**Tb927.7.4120 – hypothetical protein, conserved in Trypanosoma brucei [Tb927.7.4120:mRNA-p1]**

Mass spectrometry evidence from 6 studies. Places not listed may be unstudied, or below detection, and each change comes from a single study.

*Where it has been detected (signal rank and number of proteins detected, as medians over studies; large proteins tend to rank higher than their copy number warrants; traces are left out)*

• cultured cells; rank 1100 of 3700 (4 studies, 690 to 2400)
• bloodstream form; rank 1600 of 3900 (1 study)

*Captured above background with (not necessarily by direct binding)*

• PABP1-TurboID pull-down vs untagged wild-type control — streptavidin pull-downs of biotinylated proteins from Trypanosoma brucei bloodstream-form cells — quantified only in PABP1 bait (n=3)